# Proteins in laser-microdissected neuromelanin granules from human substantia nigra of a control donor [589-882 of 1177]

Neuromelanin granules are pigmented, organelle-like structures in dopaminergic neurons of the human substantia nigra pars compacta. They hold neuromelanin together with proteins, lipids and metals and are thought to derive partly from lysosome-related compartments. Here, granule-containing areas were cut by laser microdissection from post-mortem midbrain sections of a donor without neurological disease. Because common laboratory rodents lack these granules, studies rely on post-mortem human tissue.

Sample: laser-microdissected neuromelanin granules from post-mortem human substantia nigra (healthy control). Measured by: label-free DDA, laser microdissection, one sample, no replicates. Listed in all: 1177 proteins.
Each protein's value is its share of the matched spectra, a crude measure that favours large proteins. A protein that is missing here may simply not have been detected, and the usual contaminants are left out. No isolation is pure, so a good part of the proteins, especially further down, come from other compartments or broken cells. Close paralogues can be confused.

| symbol | description | abundance (%) | known location |
| --- | --- | --- | --- |
| COPB1 | Coatomer subunit beta | 0.045 | cytoplasm and Golgi |
| AK1 | Adenylate kinase isoenzyme 1 | 0.045 | cytoplasm |
| PSMA7 | Proteasome subunit alpha type-7 | 0.045 | cytoplasm and nucleus |
| FXR2 | RNA-binding protein FXR2 | 0.045 | cytoplasm and cytoplasmic ribonucleoprotein granule |
| SEPTIN8 | Septin-8 | 0.045 | cytoplasm and cytoskeleton |
| SFPQ | Splicing factor, proline- and glutamine-rich | 0.045 | nucleus and cytoplasm |
| LRRC59 | Leucine-rich repeat-containing protein 59 | 0.045 | microsome membrane and endoplasmic reticulum |
| ADD2 | Beta-adducin | 0.045 | cytoplasm and cytoskeleton |
| EZR | Ezrin | 0.045 | apical cell membrane and cell projection |
| LRP1 | Prolow-density lipoprotein receptor-related protein 1 | 0.045 | cell membrane and membrane |
| NAP1L4 | Nucleosome assembly protein 1-like 4 | 0.045 | nucleus and cytoplasm |
| YARS1 | Tyrosine--tRNA ligase, cytoplasmic | 0.045 | cytoplasm and nucleus |
| MMUT | Methylmalonyl-CoA mutase, mitochondrial | 0.045 | mitochondrion and cytoplasm |
| PDIA4 | Protein disulfide-isomerase A4 | 0.045 | endoplasmic reticulum and melanosome |
| ETFA | Electron transfer flavoprotein subunit alpha, mitochondrial | 0.045 | mitochondrion |
| AMPH | Amphiphysin | 0.045 | cytoplasmic vesicle and secretory vesicle |
| RPS17 | Small ribosomal subunit protein eS17 | 0.045 | cytoplasm and nucleus |
| DDX17 | Probable ATP-dependent RNA helicase DDX17 | 0.045 | nucleus and nucleolus |
| NRCAM | Neuronal cell adhesion molecule | 0.045 | cell membrane and cell projection |
| AK4 | Adenylate kinase 4, mitochondrial | 0.045 | mitochondrion |
| GPX4 | Phospholipid hydroperoxide glutathione peroxidase GPX4 | 0.045 | mitochondrion and cytoplasm |
| XRCC5 | X-ray repair cross-complementing protein 5 | 0.045 | nucleus and nucleolus |
| OTUB1 | Ubiquitin thioesterase OTUB1 | 0.045 | cytoplasm |
| TXNL1 | Thioredoxin-like protein 1 | 0.045 | cytoplasm and nucleus |
| RAB14 | Ras-related protein Rab-14 | 0.045 | recycling endosome and early endosome membrane |
| HACD3 | Very-long-chain (3R)-3-hydroxyacyl-CoA dehydratase 3 | 0.045 | endoplasmic reticulum |
| APMAP | Adipocyte plasma membrane-associated protein | 0.045 | membrane |
| RAB5C | Ras-related protein Rab-5C | 0.045 | cell membrane and early endosome membrane |
| PCSK1N | ProSAAS | 0.045 | secreted and Golgi |
| CTNNB1 | Catenin beta-1 | 0.045 | cytoplasm and nucleus |
| IMPA1 | Inositol monophosphatase 1 | 0.045 | cytoplasm |
| PARK7 | Parkinson disease protein 7 | 0.045 | cell membrane and cytoplasm |
| CADM3 | Cell adhesion molecule 3 | 0.045 | cell membrane and cell junction |
| IARS2 | Isoleucine--tRNA ligase, mitochondrial | 0.045 | mitochondrion |
| LANCL1 | Glutathione S-transferase LANCL1 | 0.045 | cytoplasm and cell membrane |
| RAB6A | Ras-related protein Rab-6A | 0.045 | Golgi and cytoplasmic vesicle |
| RPS23 | Small ribosomal subunit protein uS12 | 0.045 | cytoplasm and cytosol |
| FGA | Fibrinogen alpha chain | 0.045 | secreted |
| ATP5ME | ATP synthase F(0) complex subunit e, mitochondrial | 0.045 | mitochondrion |
| SLC25A5 | ADP/ATP translocase 2 | 0.045 | mitochondrion and membrane |
| RPL35 | Large ribosomal subunit protein uL29 | 0.045 | cytoplasm |
| CPE | Carboxypeptidase E | 0.045 | cytoplasmic vesicle and secretory vesicle |
| HNRNPD | Heterogeneous nuclear ribonucleoprotein D0 | 0.045 | nucleus and cytoplasm |
| SNAP91 | Clathrin coat assembly protein AP180 | 0.045 | cell membrane and membrane |
| RPS20 | Small ribosomal subunit protein uS10 | 0.045 | cytoplasm |
| CYRIB | CYFIP-related Rac1 interactor B | 0.045 | membrane and mitochondrion |
| LSS | Lanosterol synthase | 0.045 | endoplasmic reticulum |
| RPL27A | Large ribosomal subunit protein uL15 | 0.045 | cytoplasm |
| TTC1 | Tetratricopeptide repeat protein 1 | 0.045 |  |
| ALDH7A1 | Alpha-aminoadipic semialdehyde dehydrogenase | 0.045 | cytoplasm and cytosol |
| RAB11FIP5 | Rab11 family-interacting protein 5 | 0.045 | cytoplasm and recycling endosome membrane |
| CASKIN1 | Caskin-1 | 0.045 | cytoplasm |
| NAPG | Gamma-soluble NSF attachment protein | 0.045 | membrane and Golgi |
| RPL13 | Large ribosomal subunit protein eL13 | 0.045 | cytoplasm |
| GET3 | ATPase GET3 | 0.045 | cytoplasm and endoplasmic reticulum |
| AP3D1 | AP-3 complex subunit delta-1 | 0.045 | cytoplasm and Golgi |
| IDS | Iduronate 2-sulfatase | 0.045 | lysosome |
| NACA | Nascent polypeptide-associated complex subunit alpha | 0.045 | cytoplasm and nucleus |
| IDH3A | Isocitrate dehydrogenase [NAD] subunit alpha, mitochondrial | 0.045 | mitochondrion |
| EIF3A | Eukaryotic translation initiation factor 3 subunit A | 0.045 | cytoplasm |
| MGST3 | Glutathione S-transferase 3, mitochondrial | 0.045 | mitochondrion |
| S100B | Protein S100-B | 0.045 | cytoplasm and nucleus |
| UBQLN2 | Ubiquilin-2 | 0.038 | cytoplasm and nucleus |
| PRKCG | Protein kinase C gamma type | 0.038 | cytoplasm and perinuclear region |
| LAMP2 | Lysosome-associated membrane glycoprotein 2 | 0.038 | lysosome and endosome membrane |
| OPTN | Optineurin | 0.038 | cytoplasm and perinuclear region |
| ARCN1 | Coatomer subunit delta | 0.038 | cytoplasm and Golgi |
| RPS26 | Small ribosomal subunit protein eS26 | 0.038 | cytoplasm and cytosol |
| ACYP2 | Acylphosphatase-2 | 0.038 |  |
| VWA5A | von Willebrand factor A domain-containing protein 5A | 0.038 |  |
| SLC25A25 | Mitochondrial adenyl nucleotide antiporter SLC25A25 | 0.038 | mitochondrion |
| PSMC2 | 26S proteasome regulatory subunit 7 | 0.038 | cytoplasm |
| HEXB | Beta-hexosaminidase subunit beta | 0.038 | lysosome and cytoplasmic vesicle |
| SACM1L | Phosphatidylinositol-3-phosphatase SAC1 | 0.038 | endoplasmic reticulum and Golgi |
| DCXR | L-xylulose reductase | 0.038 | membrane |
| VAMP1 | Vesicle-associated membrane protein 1 | 0.038 | cytoplasmic vesicle and secretory vesicle |
| AIMP2 | Aminoacyl tRNA synthase complex-interacting multifunctional protein 2 | 0.038 | cytoplasm and cytosol |
| RPS25 | Small ribosomal subunit protein eS25 | 0.038 | cytoplasm |
| CEND1 | Cell cycle exit and neuronal differentiation protein 1 | 0.038 | membrane |
| NCSTN | Nicastrin | 0.038 | membrane and cytoplasmic vesicle membrane |
| RAB10 | Ras-related protein Rab-10 | 0.038 | cytoplasmic vesicle membrane and Golgi |
| CPQ | Carboxypeptidase Q | 0.038 | endoplasmic reticulum and Golgi |
| SFXN3 | Sideroflexin-3 | 0.038 | mitochondrion |
| ANXA7 | Annexin A7 | 0.038 |  |
| NPM1 | Nucleophosmin | 0.038 | nucleus and nucleolus |
| EEF1A1 | Elongation factor 1-alpha 1 | 0.038 | cytoplasm and nucleus |
| SEPTIN3 | Neuronal-specific septin-3 | 0.038 | cytoplasm and cytoskeleton |
| ECH1 | Delta(3,5)-Delta(2,4)-dienoyl-CoA isomerase, mitochondrial | 0.038 | mitochondrion and peroxisome |
| UGP2 | UTP--glucose-1-phosphate uridylyltransferase | 0.038 | cytoplasm |
| SYP | Synaptophysin | 0.038 | cytoplasmic vesicle and secretory vesicle |
| MT-CO2 | Cytochrome c oxidase subunit 2 | 0.038 | mitochondrion |
| RIDA | 2-iminobutanoate/2-iminopropanoate deaminase | 0.038 | cytoplasm and nucleus |
| CSTB | Cystatin-B | 0.038 | cytoplasm and nucleus |
| STOML2 | Stomatin-like protein 2, mitochondrial | 0.038 | cell membrane and mitochondrion |
| GNPTG | N-acetylglucosamine-1-phosphotransferase subunit gamma | 0.038 | secreted and Golgi |
| MLEC | Malectin | 0.038 | endoplasmic reticulum |
| ACP2 | Lysosomal acid phosphatase | 0.038 | lysosome |
| NDUFA11 | NADH dehydrogenase [ubiquinone] 1 alpha subcomplex subunit 11 | 0.038 | mitochondrion |
| CHGB | Secretogranin-1 | 0.038 | secreted |
| PDHX | Pyruvate dehydrogenase protein X component, mitochondrial | 0.038 | mitochondrion |
| COPG1 | Coatomer subunit gamma-1 | 0.038 | cytoplasm and Golgi |
| NTM | Neurotrimin | 0.038 | cell membrane |
| PRMT1 | Protein arginine N-methyltransferase 1 | 0.038 | nucleus and nucleoplasm |
| NAP1L1 | Nucleosome assembly protein 1-like 1 | 0.038 | nucleus and melanosome |
| RPS19 | Small ribosomal subunit protein eS19 | 0.038 | cytoplasm and nucleus |
| STX7 | Syntaxin-7 | 0.038 | early endosome membrane |
| CBLN1 | Cerebellin-1 | 0.038 | secreted and postsynaptic cell membrane |
| ARFGAP2 | ADP-ribosylation factor GTPase-activating protein 2 | 0.038 | cytoplasm and Golgi |
| OLA1 | Obg-like ATPase 1 | 0.038 | cytoplasm and nucleus |
| RTCB | RNA-splicing ligase RtcB homolog | 0.038 | nucleus and cytoplasm |
| GBE1 | 1,4-alpha-glucan-branching enzyme | 0.038 |  |
| AP3B2 | AP-3 complex subunit beta-2 | 0.038 | cytoplasmic vesicle and clathrin-coated vesicle membrane |
| SEC24C | Protein transport protein Sec24C | 0.038 | cytoplasmic vesicle and copii-coated vesicle membrane |
| HBD | Hemoglobin subunit delta | 0.038 |  |
| KHSRP | Far upstream element-binding protein 2 | 0.038 | nucleus and cytoplasm |
| ARSB | Arylsulfatase B | 0.038 | lysosome and cell surface |
| HNRNPM | Heterogeneous nuclear ribonucleoprotein M | 0.038 | nucleus and nucleolus |
| SLC2A13 | Proton myo-inositol cotransporter | 0.038 | cell membrane |
| S100A13 | Protein S100-A13 | 0.038 | cytoplasm and secreted |
| RPL11 | Large ribosomal subunit protein uL5 | 0.038 | nucleus and nucleolus |
| GALNS | N-acetylgalactosamine-6-sulfatase | 0.038 | lysosome |
| PABPC4 | Polyadenylate-binding protein 4 | 0.038 | cytoplasm |
| RUVBL1 | RuvB-like 1 | 0.038 | nucleus and nucleoplasm |
| GORASP2 | Golgi reassembly-stacking protein 2 | 0.038 | Golgi and endoplasmic reticulum |
| PSMC4 | 26S proteasome regulatory subunit 6B | 0.038 | cytoplasm and nucleus |
| DDX6 | Probable ATP-dependent RNA helicase DDX6 | 0.038 | cytoplasm and p-body |
| NDUFS6 | NADH dehydrogenase [ubiquinone] iron-sulfur protein 6, mitochondrial | 0.038 | mitochondrion |
| TOM1 | Target of Myb1 membrane trafficking protein | 0.038 | cytoplasm and endosome membrane |
| TPPP3 | Tubulin polymerization-promoting protein family member 3 | 0.038 | cytoplasm and cytoskeleton |
| PRPSAP1 | Phosphoribosyl pyrophosphate synthase-associated protein 1 | 0.038 |  |
| NAPA | Alpha-soluble NSF attachment protein | 0.038 | cell membrane |
| PRPS1 | Ribose-phosphate pyrophosphokinase 1 | 0.038 |  |
| CA1 | Carbonic anhydrase 1 | 0.038 | cytoplasm |
| BCL2L13 | Bcl-2-like protein 13 | 0.038 | mitochondrion and nucleus |
| PAICS | Bifunctional phosphoribosylaminoimidazole carboxylase/phosphoribosylaminoimidazole succinocarboxamide synthetase | 0.038 |  |
| PFKL | ATP-dependent 6-phosphofructokinase, liver type | 0.038 | cytoplasm |
| H1-4 | Histone H1.4 | 0.038 | nucleus and chromosome |
| AK3 | GTP:AMP phosphotransferase AK3, mitochondrial | 0.038 | mitochondrion |
| PFN1 | Profilin-1 | 0.038 | cytoplasm and cytoskeleton |
| NUCB1 | Nucleobindin-1 | 0.038 | Golgi and cytoplasm |
| NDUFV2 | NADH dehydrogenase [ubiquinone] flavoprotein 2, mitochondrial | 0.038 | mitochondrion |
| KIF1A | Kinesin-like protein KIF1A | 0.038 | cytoplasm and cytoskeleton |
| FHL1 | Four and a half LIM domains protein 1 | 0.038 | cytoplasm and nucleus |
| ACSL4 | Long-chain-fatty-acid--CoA ligase 4 | 0.038 | mitochondrion and peroxisome |
| IPO5 | Importin-5 | 0.038 | cytoplasm and nucleus |
| KCTD12 | BTB/POZ domain-containing protein KCTD12 | 0.038 | presynaptic cell membrane and postsynaptic cell membrane |
| SLC32A1 | Vesicular inhibitory amino acid transporter | 0.038 | cytoplasmic vesicle membrane and presynapse |
| ASRGL1 | Isoaspartyl peptidase/L-asparaginase | 0.038 | cytoplasm |
| CADM2 | Cell adhesion molecule 2 | 0.038 | cell membrane and synapse |
| FGG | Fibrinogen gamma chain | 0.038 | secreted |
| DDB1 | DNA damage-binding protein 1 | 0.038 | cytoplasm and nucleus |
| PITHD1 | PITH domain-containing protein 1 | 0.038 | cytoplasm |
| PDHA1 | Pyruvate dehydrogenase E1 component subunit alpha, somatic form, mitochondrial | 0.038 | mitochondrion |
| ACTR3 | Actin-related protein 3 | 0.038 | cytoplasm and cytoskeleton |
| GSTP1 | Glutathione S-transferase P | 0.038 | cytoplasm and mitochondrion |
| PDXP | Chronophin | 0.038 | cytoplasm and cytosol |
| GSTM3 | Glutathione S-transferase Mu 3 | 0.038 | cytoplasm |
| SRSF1 | Serine/arginine-rich splicing factor 1 | 0.038 | cytoplasm and nucleus |
| ETFB | Electron transfer flavoprotein subunit beta | 0.038 | mitochondrion |
| AAK1 | AP2-associated protein kinase 1 | 0.038 | cell membrane and membrane |
| CAPZA2 | F-actin-capping protein subunit alpha-2 | 0.038 |  |
| ACTR1B | Beta-centractin | 0.038 | cytoplasm and cytoskeleton |
| RNH1 | Ribonuclease inhibitor | 0.038 | cytoplasm and nucleus |
| ESD | S-formylglutathione hydrolase | 0.038 | cytoplasm and cytoplasmic vesicle |
| PDXK | Pyridoxal kinase | 0.038 | cytoplasm and cytosol |
| LAP3 | Cytosol aminopeptidase | 0.038 | cytoplasm |
| IGHA1 | Immunoglobulin heavy constant alpha 1 | 0.038 | secreted and cell membrane |
| GAA | Lysosomal alpha-glucosidase | 0.038 | lysosome |
| ALDH5A1 | Succinate-semialdehyde dehydrogenase, mitochondrial | 0.038 | mitochondrion |
| CPNE6 | Copine-6 | 0.038 | cytoplasm and cell membrane |
| HPRT1 | Hypoxanthine-guanine phosphoribosyltransferase | 0.038 | cytoplasm |
| SIRT2 | NAD-dependent protein deacetylase sirtuin-2 | 0.038 | nucleus and cytoplasm |
| EIF2AK2 | Interferon-induced, double-stranded RNA-activated protein kinase | 0.038 | cytoplasm and nucleus |
| PDE10A | cAMP and cAMP-inhibited cGMP 3',5'-cyclic phosphodiesterase 10A | 0.038 | cytoplasm and cytosol |
| CAT | Catalase | 0.03 | peroxisome |
| CIRBP | Cold-inducible RNA-binding protein | 0.03 | nucleus and nucleoplasm |
| EIF2S1 | Eukaryotic translation initiation factor 2 subunit 1 | 0.03 | cytoplasm and stress granule |
| HMGB1 | High mobility group protein B1 | 0.03 | nucleus and chromosome |
| EIF4H | Eukaryotic translation initiation factor 4H | 0.03 | cytoplasm and perinuclear region |
| NDUFB4 | NADH dehydrogenase [ubiquinone] 1 beta subcomplex subunit 4 | 0.03 | mitochondrion |
| AP1G1 | AP-1 complex subunit gamma-1 | 0.03 | Golgi and cytoplasmic vesicle |
| TMED4 | Transmembrane emp24 domain-containing protein 4 | 0.03 | endoplasmic reticulum |
| MBOAT7 | Membrane-bound acylglycerophosphatidylinositol O-acyltransferase MBOAT7 | 0.03 | endoplasmic reticulum |
| ADAR | Double-stranded RNA-specific adenosine deaminase | 0.03 | cytoplasm and nucleus |
| RPS24 | Small ribosomal subunit protein eS24 | 0.03 | cytoplasm and nucleus |
| AIFM1 | Apoptosis-inducing factor 1, mitochondrial | 0.03 | mitochondrion and cytoplasm |
| MARCKSL1 | MARCKS-related protein | 0.03 | cytoplasm and cytoskeleton |
| MAPK3 | Mitogen-activated protein kinase 3 | 0.03 | cytoplasm and nucleus |
| STAU2 | Double-stranded RNA-binding protein Staufen homolog 2 | 0.03 | cytoplasm and nucleus |
| NSFL1C | NSFL1 cofactor p47 | 0.03 | nucleus and Golgi |
| RTRAF | RNA transcription, translation and transport factor protein | 0.03 | nucleus and cytoplasm |
| NIPSNAP2 | Protein NipSnap homolog 2 | 0.03 | mitochondrion |
| CORO1A | Coronin-1A | 0.03 | cytoplasm and cytoskeleton |
| PURG | Purine-rich element-binding protein gamma | 0.03 | nucleus |
| SAR1A | Small COPII coat GTPase SAR1A | 0.03 | endoplasmic reticulum and Golgi |
| CTSL | Procathepsin L | 0.03 | lysosome and apical cell membrane |
| GSTO1 | Glutathione S-transferase omega-1 | 0.03 | cytoplasm and cytosol |
| CD9 | CD9 antigen | 0.03 | cell membrane and membrane |
| SLC1A4 | Neutral amino acid transporter A | 0.03 | membrane and melanosome |
| FKBP2 | Peptidyl-prolyl cis-trans isomerase FKBP2 | 0.03 | endoplasmic reticulum |
| ELAPOR2 | Endosome/lysosome-associated apoptosis and autophagy regulator family member 2 | 0.03 | cell membrane |
| GSS | Glutathione synthetase | 0.03 |  |
| MAPRE1 | Microtubule-associated protein RP/EB family member 1 | 0.03 | cytoplasm and cytoskeleton |
| CALB1 | Calbindin | 0.03 |  |
| LNPEP | Leucyl-cystinyl aminopeptidase | 0.03 | cell membrane and secreted |
| NDUFA2 | NADH dehydrogenase [ubiquinone] 1 alpha subcomplex subunit 2 | 0.03 | mitochondrion |
| ATXN10 | Ataxin-10 | 0.03 | cytoplasm and perinuclear region |
| HSD17B10 | 3-hydroxyacyl-CoA dehydrogenase type-2 | 0.03 | mitochondrion |
| PPP2CA | Serine/threonine-protein phosphatase 2A catalytic subunit alpha isoform | 0.03 | cytoplasm and nucleus |
| HARS1 | Histidine--tRNA ligase, cytoplasmic | 0.03 | cytoplasm |
| SEPTIN4 | Septin-4 | 0.03 | cytoplasm and cell projection |
| ARPC2 | Actin-related protein 2/3 complex subunit 2 | 0.03 | cytoplasm and cytoskeleton |
| TPM1 | Tropomyosin alpha-1 chain | 0.03 | cytoplasm and cytoskeleton |
| SLC6A11 | Sodium- and chloride-dependent GABA transporter 3 | 0.03 | cell membrane |
| MACF1 | Microtubule-actin cross-linking factor 1, isoforms 1/2/3/4/5 | 0.03 | cytoplasm and cytoskeleton |
| DYNLRB1 | Dynein light chain roadblock-type 1 | 0.03 | cytoplasm and cytoskeleton |
| RAB3C | Ras-related protein Rab-3C | 0.03 | cell membrane |
| DDX5 | Probable ATP-dependent RNA helicase DDX5 | 0.03 | nucleus and nucleolus |
| CYB5B | Cytochrome b5 type B | 0.03 | mitochondrion |
| ATP9A | Probable phospholipid-transporting ATPase IIA | 0.03 | early endosome membrane and recycling endosome membrane |
| GNA13 | Guanine nucleotide-binding protein subunit alpha-13 | 0.03 | cell membrane and melanosome |
| CELF6 | CUGBP Elav-like family member 6 | 0.03 | nucleus and cytoplasm |
| MYH9 | Myosin-9 | 0.03 | cytoplasm and cytoskeleton |
| CSNK2A1 | Casein kinase II subunit alpha | 0.03 | nucleus |
| TLN1 | Talin-1 | 0.03 | cell projection and ruffle membrane |
| RPL24 | Large ribosomal subunit protein eL24 | 0.03 | cytoplasm |
| NPC2 | NPC intracellular cholesterol transporter 2 | 0.03 | secreted and endoplasmic reticulum |
| ATP5MF | ATP synthase F(0) complex subunit f, mitochondrial | 0.03 | mitochondrion |
| GAD2 | Glutamate decarboxylase 2 | 0.03 | cytoplasm and cytosol |
| ATP5F1D | ATP synthase F(1) complex subunit delta, mitochondrial | 0.03 | mitochondrion |
| LAMP5 | Lysosome-associated membrane glycoprotein 5 | 0.03 | cell membrane and cytoplasmic vesicle |
| DBI | Acyl-CoA-binding protein | 0.03 | endoplasmic reticulum and Golgi |
| SDCBP | Syntenin-1 | 0.03 | cell junction and focal adhesion |
| CALU | Calumenin | 0.03 | endoplasmic reticulum and Golgi |
| SNX3 | Sorting nexin-3 | 0.03 | early endosome and cytoplasmic vesicle |
| B3GAT3 | Galactosylgalactosylxylosylprotein 3-beta-glucuronosyltransferase 3 | 0.03 | Golgi |
| GBA1 | Lysosomal acid glucosylceramidase | 0.03 | lysosome |
| CRIP2 | Cysteine-rich protein 2 | 0.03 |  |
| FKBP8 | Peptidyl-prolyl cis-trans isomerase FKBP8 | 0.03 | mitochondrion |
| L1CAM | Neural cell adhesion molecule L1 | 0.03 | cell membrane and cell projection |
| PTGR1 | Prostaglandin reductase 1 | 0.03 | cytoplasm |
| NONO | Non-POU domain-containing octamer-binding protein | 0.03 | nucleus and nucleolus |
| FBLL1 | RNA 2'-O-methyltransferase FBLL1 | 0.03 | nucleus and nucleolus |
| ERP29 | Endoplasmic reticulum resident protein 29 | 0.03 | endoplasmic reticulum and melanosome |
| GSTM1 | Glutathione S-transferase Mu 1 | 0.03 | cytoplasm |
| DHRS7 | Dehydrogenase/reductase SDR family member 7 | 0.03 | endoplasmic reticulum |
| NUDT21 | Cleavage and polyadenylation specificity factor subunit 5 | 0.03 | nucleus and cytoplasm |
| MTX2 | Metaxin-2 | 0.03 | mitochondrion |
| STAU1 | Double-stranded RNA-binding protein Staufen homolog 1 | 0.03 | cytoplasm and rough endoplasmic reticulum |
| RPL22 | Large ribosomal subunit protein eL22 | 0.03 | cytoplasm |
| FKBP3 | Peptidyl-prolyl cis-trans isomerase FKBP3 | 0.03 | nucleus |
| MSI2 | RNA-binding protein Musashi homolog 2 | 0.03 | cytoplasm |
| LAMTOR1 | Ragulator complex protein LAMTOR1 | 0.03 | lysosome and late endosome membrane |
| TARDBP | TAR DNA-binding protein 43 | 0.03 | nucleus and cytoplasm |
| RPL38 | Large ribosomal subunit protein eL38 | 0.03 | cytoplasm |
| TALDO1 | Transaldolase | 0.03 | nucleus and cytoplasm |
| FLNA | Filamin-A | 0.03 | cytoplasm and cell cortex |
| TRAP1 | Heat shock protein 75 kDa, mitochondrial | 0.03 | mitochondrion |
| AKR1B1 | Aldo-keto reductase family 1 member B1 | 0.03 | cytoplasm |
| VAPA | Vesicle-associated membrane protein-associated protein A | 0.03 | endoplasmic reticulum and cell membrane |
| AKR7A2 | Aflatoxin B1 aldehyde reductase member 2 | 0.03 | mitochondrion and Golgi |
| APOD | Apolipoprotein D | 0.03 | secreted |
| CDS2 | Phosphatidate cytidylyltransferase 2 | 0.03 | endoplasmic reticulum |
| GNAI2 | Guanine nucleotide-binding protein G(i) subunit alpha-2 | 0.03 | cytoplasm and cytoskeleton |
| CD81 | CD81 antigen | 0.03 | cell membrane and basolateral cell membrane |
| G6PD | Glucose-6-phosphate 1-dehydrogenase | 0.03 | cytoplasm and cytosol |
| RPS21 | Small ribosomal subunit protein eS21 | 0.03 | cytoplasm and cytosol |
| ME1 | NADP-dependent malic enzyme | 0.03 | cytoplasm |
| NTPCR | Cancer-related nucleoside-triphosphatase | 0.03 |  |
| TOLLIP | Toll-interacting protein | 0.03 | cytoplasm and endosome |
| SNCB | Beta-synuclein | 0.03 | cytoplasm |
| GNG7 | Guanine nucleotide-binding protein G(I)/G(S)/G(O) subunit gamma-7 | 0.03 | cell membrane |
| SSB | Lupus La protein | 0.03 | nucleus |
| GLO1 | Lactoylglutathione lyase | 0.03 |  |
| RPS12 | Small ribosomal subunit protein eS12 | 0.03 | cytoplasm and nucleus |
| DNAJB2 | DnaJ homolog subfamily B member 2 | 0.03 | cytoplasm and nucleus |
| ATP5MK | ATP synthase F(0) complex subunit k, mitochondrial | 0.03 | mitochondrion |
| RPL30 | Large ribosomal subunit protein eL30 | 0.03 | cytoplasm |
| HIBCH | 3-hydroxyisobutyryl-CoA hydrolase, mitochondrial | 0.03 | mitochondrion |
| SLC4A4 | Electrogenic sodium bicarbonate cotransporter 1 | 0.03 | basolateral cell membrane and cell membrane |
| PSMC3 | 26S proteasome regulatory subunit 6A | 0.03 | cytoplasm and nucleus |
| PRXL2A | Peroxiredoxin-like 2A | 0.03 | cytoplasm and secreted |
| XPO1 | Exportin-1 | 0.03 | cytoplasm and nucleus |
| CLUH | Clustered mitochondria protein homolog | 0.03 | cytoplasm and cytoplasmic granule |
| PIP4K2A | Phosphatidylinositol 5-phosphate 4-kinase type-2 alpha | 0.03 | cell membrane and nucleus |
| AUH | Methylglutaconyl-CoA hydratase, mitochondrial | 0.03 | mitochondrion |
| DBN1 | Drebrin | 0.03 | cytoplasm and cell projection |
| ANXA2 | Annexin A2 | 0.03 | secreted and extracellular space |
| ETFDH | Electron transfer flavoprotein-ubiquinone oxidoreductase, mitochondrial | 0.03 | mitochondrion |
| CLCN6 | H(+)/Cl(-) exchange transporter 6 | 0.03 | late endosome membrane |
| CAPN1 | Calpain-1 catalytic subunit | 0.03 | cytoplasm and cell membrane |
| ALCAM | CD166 antigen | 0.03 | cell membrane and cell projection |
| SBDS | Ribosome maturation protein SBDS | 0.03 | cytoplasm and nucleus |
| GSR | Glutathione reductase, mitochondrial | 0.03 | mitochondrion and cytoplasm |